LGB (Beta-lactoglobulin) in Bos taurus [P02754]

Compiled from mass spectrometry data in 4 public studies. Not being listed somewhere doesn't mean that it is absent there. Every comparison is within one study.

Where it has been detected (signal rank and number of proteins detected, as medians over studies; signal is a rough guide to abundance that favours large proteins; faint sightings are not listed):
- yogurt (microbial community with Bos taurus): rank 3 of 580 (1 study)
- sour cream (microbial community with Bos taurus): rank 3 of 400 (1 study)
- cottage cheese (microbial community with Bos taurus): rank 4 of 700 (1 study)
- kefir (microbial community with Bos taurus): rank 4 of 390 (1 study)
- embryo: rank 980 of 1700 (1 study)

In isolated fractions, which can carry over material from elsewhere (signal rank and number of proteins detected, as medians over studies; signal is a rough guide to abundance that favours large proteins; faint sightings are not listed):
- infant formula, extracellular vesicles: rank 1 of 480 (1 study)
- milk, extracellular vesicles: rank 8 of 500 (2 studies, 1 to 16)